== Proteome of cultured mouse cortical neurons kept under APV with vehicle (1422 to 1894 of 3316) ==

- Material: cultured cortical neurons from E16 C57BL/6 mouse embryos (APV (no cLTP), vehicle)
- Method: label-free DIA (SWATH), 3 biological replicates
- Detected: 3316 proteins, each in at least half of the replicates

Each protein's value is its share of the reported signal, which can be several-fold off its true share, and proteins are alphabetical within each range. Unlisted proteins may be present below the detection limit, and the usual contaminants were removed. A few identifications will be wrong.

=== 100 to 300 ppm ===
- Abhd16a (Phosphatidylserine lipase ABHD16A)
- Acaca (Acetyl-CoA carboxylase 1)
- Acad9 (Complex I assembly factor ACAD9, mitochondrial)
- Acbd3 (Golgi resident protein GCP60)
- Acbd6 (Acyl-CoA-binding domain-containing protein 6)
- Aco1 (Cytoplasmic aconitate hydratase)
- Acot2 (Acyl-coenzyme A thioesterase 2, mitochondrial)
- Acot9 (Acyl-coenzyme A thioesterase 9, mitochondrial)
- Actr1b (Beta-centractin)
- Adgrl1 (Adhesion G protein-coupled receptor L1)
- Agap1 (Arf-GAP with GTPase, ANK repeat and PH domain-containing protein 1)
- Ak4 (Adenylate kinase 4, mitochondrial)
- Akr1e2 (1,5-anhydro-D-fructose reductase)
- Akr7a2 (Aflatoxin B1 aldehyde reductase member 2)
- Aldh3a2 (Aldehyde dehydrogenase family 3 member A2)
- Aldoart2 (Fructose-bisphosphate aldolase)
- Anks1b (Ankyrin repeat and sterile alpha motif domain-containing protein 1B)
- Anxa2 (Annexin A2)
- Anxa7 (Annexin A7)
- Apbb1 (Amyloid beta precursor protein binding family B member 1)
- Apex1 (DNA repair nuclease/redox regulator APEX1)
- Apoo (MICOS complex subunit Mic26)
- Arfgef3 (Brefeldin A-inhibited guanine nucleotide-exchange protein 3)
- Arhgap26 (Rho GTPase-activating protein 26)
- Arl2 (ADP-ribosylation factor-like protein 2)
- Armc8 (Armadillo repeat-containing protein 8)
- Atcay (Caytaxin)
- Atg3 (Ubiquitin-like-conjugating enzyme ATG3)
- Atg7 (Ubiquitin-like modifier-activating enzyme ATG7)
- Atp5f1e (ATP synthase F(1) complex subunit epsilon, mitochondrial)
- Atp6v1g2 (V-type proton ATPase subunit G 2)
- Atp8a1 (Phospholipid-transporting ATPase IA)
- Bcan (Brevican core protein)
- Bckdha (2-oxoisovalerate dehydrogenase subunit alpha, mitochondrial)
- Bgn (Biglycan)
- Bles03 (UPF0696 protein C11orf68 homolog)
- Bphl (Serine hydrolase BPHL)
- Bri3bp (BRI3-binding protein)
- Brsk1 (Serine/threonine-protein kinase BRSK1)
- Cacna2d3 (Voltage-dependent calcium channel subunit alpha-2/delta-3)
- Camk4 (Calcium/calmodulin-dependent protein kinase type IV)
- Camsap3 (Calmodulin-regulated spectrin-associated protein 3)
- Capns1 (Calpain small subunit 1)
- Cbs (Cystathionine beta-synthase)
- Ccar2 (Cell cycle and apoptosis regulator protein 2)
- Ccdc22 (Coiled-coil domain-containing protein 22)
- Ccny (Cyclin-Y)
- Cdc42bpb (Serine/threonine-protein kinase MRCK beta)
- Clip2 (CAP-Gly domain-containing linker protein 2)
- Cnksr2 (Connector enhancer of kinase suppressor of ras 2)
- Cnot1 (CCR4-NOT transcription complex subunit 1)
- Cnpy2 (Protein canopy homolog 2)
- Copb2 (Coatomer subunit beta')
- Cops6 (COP9 signalosome complex subunit 6)
- Csde1 (Cold shock domain-containing protein E1)
- Csnk1d/Csnk1e (Casein kinase I isoform delta)
- Cstf2 (Cleavage stimulation factor subunit 2)
- Ctnnd2 (Catenin delta-2)
- Ctps1 (CTP synthase 1)
- Cul5 (Cullin-5)
- Dcaf7 (DDB1- and CUL4-associated factor 7)
- Dctn6 (Dynactin subunit 6)
- Dhcr7 (7-dehydrocholesterol reductase)
- Dlg1 (Disks large homolog 1)
- Dnajb11 (DnaJ homolog subfamily B member 11)
- Dnajc7 (DnaJ homolog subfamily C member 7)
- Dpm1 (Dolichol-phosphate mannosyltransferase subunit 1)
- Drg2 (Developmentally-regulated GTP-binding protein 2)
- Dtna (Dystrobrevin alpha)
- Eci2 (Enoyl-CoA delta isomerase 2)
- Edc4 (Enhancer of mRNA-decapping protein 4)
- Eftud2 (116 kDa U5 small nuclear ribonucleoprotein component)
- Eif2b3 (Translation initiation factor eIF2B subunit gamma)
- Eif3e (Eukaryotic translation initiation factor 3 subunit E)
- Eif3g (Eukaryotic translation initiation factor 3 subunit G)
- Eif3h (Eukaryotic translation initiation factor 3 subunit H)
- Eif4g3 (Eukaryotic translation initiation factor 4 gamma 3)
- Emc7 (Endoplasmic reticulum membrane protein complex subunit 7)
- Epb41l2 (Band 4.1-like protein 2)
- Eps15l1 (Epidermal growth factor receptor substrate 15-like 1)
- Etfdh (Electron transfer flavoprotein-ubiquinone oxidoreductase, mitochondrial)
- Exoc4 (Exocyst complex component 4)
- Exoc5 (Exocyst complex component 5)
- Exoc7 (Exocyst complex component 7)
- Exoc8 (Exocyst complex component 8)
- Faah (Fatty-acid amide hydrolase 1)
- FAM120A (Constitutive coactivator of PPAR-gamma-like protein 1)
- Fam171a2 (Protein FAM171A2)
- Fbl (rRNA 2'-O-methyltransferase fibrillarin)
- Fis1 (Mitochondrial fission 1 protein)
- Fkbp8 (Peptidyl-prolyl cis-trans isomerase FKBP8)
- Flii (Protein flightless-1 homolog)
- Flna (Filamin-A)
- Fsd1 (Fibronectin type III and SPRY domain-containing protein 1)
- Fyn (Tyrosine-protein kinase Fyn)
- Gaa (Lysosomal alpha-glucosidase)
- Gabrb3 (Gamma-aminobutyric acid receptor subunit beta-3)
- Gclc (Glutamate--cysteine ligase catalytic subunit)
- Gcsh (Glycine cleavage system H protein, mitochondrial)
- Ggt7 (Glutathione hydrolase 7)
- Gipc1 (PDZ domain-containing protein GIPC1)
- Glg1 (Golgi apparatus protein 1)
- Glrx (Glutaredoxin-1)
- Gnb5 (Guanine nucleotide-binding protein subunit beta-5)
- Gnl1 (Guanine nucleotide-binding protein-like 1)
- Gns (N-acetylglucosamine-6-sulfatase)
- GOLGA7B (Golgin subfamily A member 7B)
- Gps1 (COP9 signalosome complex subunit 1)
- Gpx1 (Glutathione peroxidase 1)
- Gria1 (Glutamate receptor 1)
- Grin1 (Glutamate receptor ionotropic, NMDA 1)
- Gsr (Glutathione reductase, mitochondrial)
- Guk1 (Guanylate kinase)
- Hdac2 (Histone deacetylase 2)
- Hdgf (Hepatoma-derived growth factor)
- Hgs (Hepatocyte growth factor-regulated tyrosine kinase substrate)
- Hibch (3-hydroxyisobutyryl-CoA hydrolase, mitochondrial)
- Hmgb1 (High mobility group protein B1)
- Hnrnpul1 (Heterogeneous nuclear ribonucleoprotein U-like protein 1)
- Hspa14 (Heat shock 70 kDa protein 14)
- Iars2 (Isoleucine--tRNA ligase, mitochondrial)
- Igsf8 (Immunoglobulin superfamily member 8)
- Ipo4 (Importin-4)
- Ipo9 (Importin-9)
- Iqsec1 (IQ motif and SEC7 domain-containing protein 1)
- Ist1 (IST1 homolog)
- Kcnma1 (Calcium-activated potassium channel subunit alpha-1)
- Kif3b (Kinesin-like protein KIF3B)
- Kifap3 (Kinesin-associated protein 3)
- Lamtor3 (Ragulator complex protein LAMTOR3)
- Lcp1/Pls3 (Plastin-2)
- Lgi1 (Leucine-rich glioma-inactivated protein 1)
- Lman1 (Protein ERGIC-53)
- Lpcat1 (Lysophosphatidylcholine acyltransferase 1)
- Lta4h (Leukotriene A-4 hydrolase)
- Manf (Mesencephalic astrocyte-derived neurotrophic factor)
- Maoa (Amine oxidase [flavin-containing] A)
- Mapk3 (Mitogen-activated protein kinase 3)
- Mapk8 (Mitogen-activated protein kinase 8)
- Mcts1 (Malignant T-cell-amplified sequence 1)
- Micos13 (MICOS complex subunit MIC13)
- Mlec (Malectin)
- Mpc1 (Mitochondrial pyruvate carrier 1)
- Mpp2 (MAGUK p55 subfamily member 2)
- Mtarc2 (Mitochondrial amidoxime reducing component 2)
- Mtatp8 (ATP synthase F(0) complex subunit 8)
- Mtch1 (Mitochondrial carrier homolog 1)
- Myo6 (Unconventional myosin-VI)
- Naa10 (N-alpha-acetyltransferase 10)
- Nans (N-acetylneuraminate-9-phosphate synthase)
- Naxd (ATP-dependent (S)-NAD(P)H-hydrate dehydratase)
- Ncs1 (Neuronal calcium sensor 1)
- Ndufa7 (NADH dehydrogenase [ubiquinone] 1 alpha subcomplex subunit 7)
- Ndufb3 (NADH dehydrogenase [ubiquinone] 1 beta subcomplex subunit 3)
- Ndufs5 (NADH dehydrogenase [ubiquinone] iron-sulfur protein 5)
- Ndufs6 (NADH dehydrogenase [ubiquinone] iron-sulfur protein 6, mitochondrial)
- Ndufs8 (NADH dehydrogenase [ubiquinone] iron-sulfur protein 8, mitochondrial)
- Nedd4l (E3 ubiquitin-protein ligase NEDD4-like)
- Nefl (Neurofilament light polypeptide)
- Nipsnap2 (Protein NipSnap homolog 2)
- Nipsnap3b (Protein NipSnap homolog 3B)
- Nolc1 (Nucleolar and coiled-body phosphoprotein 1)
- Nop56 (Nucleolar protein 56)
- Npc2 (NPC intracellular cholesterol transporter 2)
- Nrxn2 (Neurexin-2)
- Nrxn3/Nrxn1 (Neurexin-3)
- Nucb2 (Nucleobindin-2)
- Nup205 (Nucleoporin 205)
- Nup62 (Nuclear pore glycoprotein p62)
- Olfm1 (Noelin)
- Omg (Oligodendrocyte-myelin glycoprotein)
- Osbp (Oxysterol-binding protein 1)
- Osbpl1a (Oxysterol-binding protein-related protein 1)
- Osbpl2 (Oxysterol-binding protein-related protein 2)
- Oxsr1 (Serine/threonine-protein kinase OSR1)
- Pabpc4 (Polyadenylate-binding protein)
- Pak1 (Serine/threonine-protein kinase PAK 1)
- Pak2 (Serine/threonine-protein kinase PAK 2)
- Pals2 (Protein PALS2)
- Pam (Peptidyl-glycine alpha-amidating monooxygenase)
- Pdcd6ip (Programmed cell death 6-interacting protein)
- Pde1a (Dual specificity calcium/calmodulin-dependent 3',5'-cyclic nucleotide phosphodiesterase 1A)
- Pdhx (Pyruvate dehydrogenase protein X component, mitochondrial)
- Pfdn6 (Prefoldin subunit 6)
- Pgam5 (Serine/threonine-protein phosphatase PGAM5, mitochondrial)
- Pip5k1c (Phosphatidylinositol 4-phosphate 5-kinase type-1 gamma)
- Plxnd1 (Plexin-D1)
- Ppih (Peptidyl-prolyl cis-trans isomerase H)
- Ppm1a (Protein phosphatase 1A)
- Ppp5c (Serine/threonine-protein phosphatase 5)
- Ppt1 (Palmitoyl-protein thioesterase 1)
- Preb (Guanine nucleotide-exchange factor SEC12)
- Prkaa2 (5'-AMP-activated protein kinase catalytic subunit alpha-2)
- Prkar1b (cAMP-dependent protein kinase type I-beta regulatory subunit)
- Prkra (Interferon-inducible double-stranded RNA-dependent protein kinase activator A)
- Prxl2b (Prostamide/prostaglandin F synthase)
- Psmb6 (Proteasome subunit beta type-6)
- Psmb7 (Proteasome subunit beta type-7)
- Pspc1 (Paraspeckle component 1)
- Ptpra (Receptor-type tyrosine-protein phosphatase alpha)
- Ptprd (Receptor-type tyrosine-protein phosphatase delta)
- Ptrh2 (Peptidyl-tRNA hydrolase 2, mitochondrial)
- Purg (Purine-rich element-binding protein gamma)
- Qars1 (Glutamine--tRNA ligase)
- Rab11fip5 (Rab11 family-interacting protein 5)
- Rab23 (Ras-related protein Rab-23)
- Rab31 (Ras-related protein Rab-31)
- Rab3d (Ras-related protein Rab-3D)
- Rab4b (Ras-related protein Rab-4B)
- Ralgapb (Ral GTPase-activating protein subunit beta)
- Raph1 (Ras association (RalGDS/AF-6) and pleckstrin homology domains 1)
- Reep2 (Receptor expression-enhancing protein 2)
- Reep5 (Receptor expression-enhancing protein 5)
- Rgs20 (Regulator of G-protein signaling 20)
- Rgs7 (Regulator of G-protein signaling 7)
- Rhot1 (Mitochondrial Rho GTPase 1)
- Rnf14 (E3 ubiquitin-protein ligase RNF14)
- Rnpep (Aminopeptidase B)
- Rock2 (Rho-associated protein kinase 2)
- Rpl38 (Large ribosomal subunit protein eL38)
- Rpl8 (Large ribosomal subunit protein uL2)
- Rps24 (Small ribosomal subunit protein eS24)
- Rsu1 (Ras suppressor protein 1)
- RTRAF (RNA transcription, translation and transport factor protein)
- Ruvbl2 (RuvB-like 2)
- Ryr2 (Ryanodine receptor 2)
- Safb (Scaffold attachment factor B1)
- Samm50 (Sorting and assembly machinery component 50 homolog)
- Scamp3 (Secretory carrier-associated membrane protein 3)
- Scoc (Short coiled-coil protein)
- Scrn3 (Secernin-3)
- Sdf2 (Stromal cell-derived factor 2)
- Sec23ip (SEC23-interacting protein)
- Sec24c (SEC24 homolog C, COPII coat complex component)
- Sepsecs (O-phosphoseryl-tRNA(Sec) selenium transferase)
- Sf1 (Splicing factor 1)
- Sf3b2 (Splicing factor 3B subunit 2)
- Sh3gl3 (Endophilin-A3)
- Sirt2 (NAD-dependent protein deacetylase sirtuin-2)
- Slc25a25 (Mitochondrial adenyl nucleotide antiporter SLC25A25)
- Slc2a1 (Solute carrier family 2, facilitated glucose transporter member 1)
- Slc38a3 (Sodium-coupled neutral amino acid transporter 3)
- Slc7a1 (High affinity cationic amino acid transporter 1)
- Slc7a5 (Large neutral amino acids transporter small subunit 1)
- Smc2 (Structural maintenance of chromosomes protein 2)
- Smpd3 (Sphingomyelin phosphodiesterase 3)
- Sms (Spermine synthase)
- Snrpd2 (Small nuclear ribonucleoprotein Sm D2)
- Snx12 (Sorting nexin-12)
- Snx5 (Sorting nexin-5)
- Spag9/Mapk8ip3 (C-Jun-amino-terminal kinase-interacting protein 4)
- Srp68 (Signal recognition particle subunit SRP68)
- Srpk2 (SRSF protein kinase 2)
- Srsf5 (Serine/arginine-rich splicing factor 5)
- Ssr4 (Translocon-associated protein subunit delta)
- Stam (Signal transducing adapter molecule 1)
- Strap (Serine-threonine kinase receptor-associated protein)
- Strn3 (Striatin-3)
- Stxbp5 (Syntaxin-binding protein 5)
- Suclg2 (Succinate--CoA ligase [GDP-forming] subunit beta, mitochondrial)
- Sult4a1 (Sulfotransferase 4A1)
- Tagln2 (Transgelin-2)
- Tanc2 (Protein TANC2)
- Tbca (Tubulin-specific chaperone A)
- Tcea1 (Transcription elongation factor A protein 1)
- Timm9 (Mitochondrial import inner membrane translocase subunit Tim9)
- Tmco1 (Calcium load-activated calcium channel)
- Tmed2 (Transmembrane emp24 domain-containing protein 2)
- Tmem33 (Transmembrane protein 33)
- Tmem65 (Transmembrane protein 65)
- Tnpo1/Tnpo2 (Transportin-1)
- Tnpo3 (Transportin-3)
- Top1 (DNA topoisomerase 1)
- Trappc1 (Trafficking protein particle complex subunit 1)
- Trappc10 (Trafficking protein particle complex subunit 10)
- Trim9 (E3 ubiquitin-protein ligase TRIM9)
- Trio (Triple functional domain protein)
- Tsn (Translin)
- Tst (Thiosulfate sulfurtransferase)
- Ttl (Tubulin--tyrosine ligase)
- Ttll12 (Tubulin--tyrosine ligase-like protein 12)
- Twf1 (Twinfilin-1)
- U2af2 (Splicing factor U2AF 65 kDa subunit)
- Ubap2l (Ubiquitin-associated protein 2-like)
- Uchl5 (Ubiquitin carboxyl-terminal hydrolase isozyme L5)
- Usp7 (Ubiquitin carboxyl-terminal hydrolase 7)
- Vcpip1 (Deubiquitinating protein VCPIP1)
- Vma21 (Vacuolar ATPase assembly integral membrane protein Vma21)
- Vps26a (Vacuolar protein sorting-associated protein 26A)
- Vps28 (Vacuolar protein sorting-associated protein 28 homolog)
- Vps35l (VPS35 endosomal protein-sorting factor-like)
- Vps4a (Vacuolar protein sorting-associated protein 4A)
- Vps52 (Vacuolar protein sorting-associated protein 52 homolog)
- Vps53 (Vacuolar protein sorting-associated protein 53 homolog)
- Vta1 (Vacuolar protein sorting-associated protein VTA1 homolog)
- Vti1b (Vesicle transport through interaction with t-SNAREs homolog 1B)
- Xpo7 (Exportin-7)

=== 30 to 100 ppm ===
- 6820408C15Rik (RIKEN cDNA 6820408C15 gene)
- Abcf1 (ATP-binding cassette sub-family F member 1)
- Abcf2 (ATP-binding cassette sub-family F member 2)
- Acads (Short-chain specific acyl-CoA dehydrogenase, mitochondrial)
- Acsf2 (Medium-chain acyl-CoA ligase ACSF2, mitochondrial)
- Acyp2 (Acylphosphatase-2)
- Afdn (Afadin)
- Agap2 (Arf-GAP with GTPase, ANK repeat and PH domain-containing protein 2)
- Agap3 (Arf-GAP with GTPase, ANK repeat and PH domain-containing protein 3)
- Agl (Glycogen debranching enzyme)
- Agpat3 (1-acyl-sn-glycerol-3-phosphate acyltransferase gamma)
- Akt3 (RAC-gamma serine/threonine-protein kinase)
- Anapc2 (Anaphase-promoting complex subunit 2)
- Arf4 (ADP-ribosylation factor 4)
- Arl15 (ADP-ribosylation factor-like protein 15)
- Arsb (Arylsulfatase B)
- Asap1 (Arf-GAP with SH3 domain, ANK repeat and PH domain-containing protein 1)
- Atp13a1 (Endoplasmic reticulum transmembrane helix translocase)
- Atxn2l (Ataxin-2-like protein)
- Babam2 (BRISC and BRCA1-A complex member 2)
- Bola2 (BolA-like protein 2)
- Cbx5 (Chromobox protein homolog 5)
- Celf4 (CUGBP Elav-like family member 4)
- Cep170 (Centrosomal protein of 170 kDa)
- Cnbp (CCHC-type zinc finger nucleic acid binding protein)
- Cpne5 (Copine-5)
- Cpne6 (Copine-6)
- Cspg4 (Chondroitin sulfate proteoglycan 4)
- Ctnnbl1 (Beta-catenin-like protein 1)
- Cttnbp2 (Cortactin-binding protein 2)
- Cul2 (Cullin-2)
- Ddhd1 (Phospholipase DDHD1)
- Dennd4a (DENN domain containing 4A)
- Denr (Density-regulated protein)
- Dhrs7b (Dehydrogenase/reductase SDR family member 7B)
- Dip2c (Disco interacting protein 2 homolog C)
- Dmxl1/Dmxl2 (DmX-like protein 1)
- Dnaja1 (DnaJ homolog subfamily A member 1)
- Dnajc13 (DnaJ heat shock protein family (Hsp40) member C13)
- Eif3k (Eukaryotic translation initiation factor 3 subunit K)
- Eif4b (Eukaryotic translation initiation factor 4B)
- Eif6 (Eukaryotic translation initiation factor 6)
- Endod1 (Endonuclease domain-containing 1 protein)
- Ensa (Alpha-endosulfine)
- Ewsr1 (RNA-binding protein EWS)
- Fmnl2 (Formin-like protein 2)
- Fubp1 (Far upstream element-binding protein 1)
- Gak (Cyclin-G-associated kinase)
- Gart (Trifunctional purine biosynthetic protein adenosine-3)
- Gdap1 (Ganglioside-induced differentiation-associated protein 1)
- Gmppb (Mannose-1-phosphate guanylyltransferase catalytic subunit beta)
- Gpc2 (Glypican-2)
- Gpsm1 (G-protein-signaling modulator 1)
- Grhpr (Glyoxylate reductase/hydroxypyruvate reductase)
- Gstm5 (Glutathione S-transferase Mu 5)
- Gtf2i (General transcription factor II-I)
- Gys1 (Glycogen [starch] synthase, muscle)
- Hapln1 (Hyaluronan and proteoglycan link protein 1)
- Hectd4 (HECT domain E3 ubiquitin protein ligase 4)
- Hexa (Beta-hexosaminidase subunit alpha)
- Hint2 (Adenosine 5'-monophosphoramidase HINT2)
- Iah1 (Isoamyl acetate-hydrolyzing esterase 1 homolog)
- Inpp4a (Inositol polyphosphate-4-phosphatase type I A)
- Ipo7 (Importin-7)
- Itfg1 (T-cell immunomodulatory protein)
- Itpka (Inositol-trisphosphate 3-kinase A)
- Itsn1 (Intersectin-1)
- Jpt1 (Jupiter microtubule associated homolog 1)
- Kif21a (Kinesin-like protein KIF21A)
- Kif3a (Kinesin-like protein KIF3A)
- Lamtor1 (Ragulator complex protein LAMTOR1)
- Lancl1 (Glutathione S-transferase LANCL1)
- Lgals1 (Galectin-1)
- Lin7a (Protein lin-7 homolog A)
- Lin7b/Lin7c/Lin7a (Protein lin-7 homolog B)
- Lmna (Prelamin-A/C)
- Lrpap1 (Alpha-2-macroglobulin receptor-associated protein)
- Lss (Lanosterol synthase)
- M6pr (Cation-dependent mannose-6-phosphate receptor)
- Magi1 (Membrane-associated guanylate kinase, WW and PDZ domain-containing protein 1)
- Map2k6 (Dual specificity mitogen-activated protein kinase kinase 6)
- Map7d1 (MAP7 domain-containing protein 1)
- Marcksl1 (MARCKS-related protein)
- Mat2a (S-adenosylmethionine synthase isoform type-2)
- Mcts2/Mcts1 (Malignant T-cell-amplified sequence 2)
- Mcu (Calcium uniporter protein, mitochondrial)
- Mecp2 (Methyl-CpG-binding protein 2)
- Metap1 (Methionine aminopeptidase 1)
- Mfge8 (Lactadherin)
- Micu1 (Calcium uptake protein 1, mitochondrial)
- Mien1 (Migration and invasion enhancer 1)
- Mob4 (MOB-like protein phocein)
- Mras (Ras-related protein M-Ras)
- Mrpl13 (Large ribosomal subunit protein uL13m)
- Mrps9 (Small ribosomal subunit protein uS9m)
- Mtmr2 (Phosphatidylinositol-3,5-bisphosphate 3-phosphatase MTMR2)
- Mtx2 (Metaxin-2)
- Naa15 (N-alpha-acetyltransferase 15, NatA auxiliary subunit)
- Ndel1 (Nuclear distribution protein nudE-like 1)
- Ndufa6 (NADH dehydrogenase [ubiquinone] 1 alpha subcomplex subunit 6)
- Necab2 (N-terminal EF-hand calcium-binding protein 2)
- Ngef (Ephexin-1)
- Nherf1 (Na(+)/H(+) exchange regulatory cofactor NHE-RF1)
- Nit1 (Deaminated glutathione amidase)
- Nop58 (Nucleolar protein 58)
- Ogfr (Opioid growth factor receptor)
- Oxr1 (Oxidation resistance protein 1)
- P4ha1 (Prolyl 4-hydroxylase subunit alpha-1)
- Papss1 (Bifunctional 3'-phosphoadenosine 5'-phosphosulfate synthase 1)
- Pck2 (Phosphoenolpyruvate carboxykinase [GTP], mitochondrial)
- Pclo (Protein piccolo)
- Pde1b (Dual specificity calcium/calmodulin-dependent 3',5'-cyclic nucleotide phosphodiesterase 1B)
- Pdlim5 (PDZ and LIM domain protein 5)
- Pex5 (Peroxisomal targeting signal 1 receptor)
- Pfdn2 (Prefoldin subunit 2)
- Pitpnc1 (Cytoplasmic phosphatidylinositol transfer protein 1)
- Pitpnm1 (Membrane-associated phosphatidylinositol transfer protein 1)
- Pitpnm2 (Membrane-associated phosphatidylinositol transfer protein 2)
- Plcl1 (Inactive phospholipase C-like protein 1)
- Plcxd3 (PI-PLC X domain-containing protein 3)
- Pls3 (Plastin-3)
- Psme3 (Proteasome activator complex subunit 3)
- Ptgr2 (Prostaglandin reductase 2)
- Q91V76 (Ester hydrolase C11orf54 homolog)
- Qki (KH domain-containing RNA-binding protein QKI)
- Rab39b (Ras-related protein Rab-39B)
- Rab3b (Ras-related protein Rab-3B)
- Rabggta (Geranylgeranyl transferase type-2 subunit alpha)
- Rap1gap (Rap1 GTPase-activating protein 1)
- Rap2a (Ras-related protein Rap-2a)
- Rapgef2 (Rap guanine nucleotide exchange factor 2)
- Rbm25 (RNA-binding protein 25)
- Rbm39 (RNA-binding protein 39)
- Rims1 (Regulating synaptic membrane exocytosis protein 1)
- Rmdn3 (Regulator of microtubule dynamics protein 3)
- Rprd1a (Regulation of nuclear pre-mRNA domain-containing protein 1A)
- Rragc (Ras-related GTP-binding protein C)
- Rrbp1 (Ribosome-binding protein 1)
- RtcA (RNA 3'-terminal phosphate cyclase)
- Sart3 (Spliceosome associated factor 3, U4/U6 recycling protein)
- Scai (Protein SCAI)
- Sec11c (Signal peptidase complex catalytic subunit SEC11C)
- Sec24b (SEC24 homolog B, COPII coat complex component)
- Sf3a3 (Splicing factor 3A subunit 3)
- Sh3kbp1 (SH3 domain-containing kinase-binding protein 1)
- Slc27a1 (Long-chain fatty acid transport protein 1)
- Slc4a8 (Electroneutral sodium bicarbonate exchanger 1)
- Slk (STE20-like serine/threonine-protein kinase)
- Snrpa1 (U2 small nuclear ribonucleoprotein A')
- Snu13 (NHP2-like protein 1)
- Snx6 (Sorting nexin-6)
- Sorbs1 (Sorbin and SH3 domain-containing protein 1)
- Srp54 (Signal recognition particle subunit SRP54)
- Srsf10 (Serine/arginine-rich splicing factor 10)
- Srsf11 (Serine and arginine-rich splicing factor 11)
- Ssr3 (Translocon-associated protein subunit gamma)
- Stk24 (Serine/threonine-protein kinase 24)
- Syap1 (Synapse-associated protein 1)
- Taok2 (Serine/threonine-protein kinase TAO2)
- Tars3 (Threonine--tRNA ligase 2, cytoplasmic)
- Tcerg1 (Transcription elongation regulator 1)
- Timm44 (Mitochondrial import inner membrane translocase subunit TIM44)
- Tmem11 (Transmembrane protein 11, mitochondrial)
- Tmsb4x (Thymosin beta-4)
- Tnpo2 (Transportin-2)
- Tomm34 (Mitochondrial import receptor subunit TOM34)
- Tsg101 (Tumor susceptibility gene 101 protein)
- Tsnax (Translin-associated protein X)
- Tusc3 (Dolichyl-diphosphooligosaccharide--protein glycosyltransferase subunit TUSC3)
- Uba6 (Ubiquitin-like modifier-activating enzyme 6)
- Ubxn2b (UBX domain-containing protein 2B)
- Uros (Uroporphyrinogen-III synthase)
- Usp8 (Ubiquitin carboxyl-terminal hydrolase 8)
- Vps25 (Vacuolar protein-sorting-associated protein 25)
- Vps29 (Vacuolar protein sorting-associated protein 29)
- Wbp2 (WW domain-binding protein 2)